== Homo sapiens Transmembrane 6 superfamily member 2 (TM6SF2) ==

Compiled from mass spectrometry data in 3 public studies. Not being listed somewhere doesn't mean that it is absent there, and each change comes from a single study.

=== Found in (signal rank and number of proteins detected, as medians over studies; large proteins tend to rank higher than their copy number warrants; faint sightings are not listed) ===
- jejunal enterocytes | #2500 of 6200 (1 study)
- jejunal mucosa | #3700 of 6400 (1 study)
- hepatocytes | #3500 of 5100 (1 study)
- intestinal organoid monolayers | #4200 of 6300 (1 study)
- intestinal organoid monolayers (Homo sapiens with microbial community) | #4200 of 6300 (1 study)

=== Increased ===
- human jejunal enteroids derived from adult stem cells | basal-out suspension culture vs Matrigel culture, both in differentiation medium for 6 days | quantified only in Basal-out enteroids (n=4)
- human jejunal enteroids derived from adult stem cells | apical-out suspension culture vs Matrigel culture, both in differentiation medium for 6 days | quantified only in Apical-out enteroids (n=4)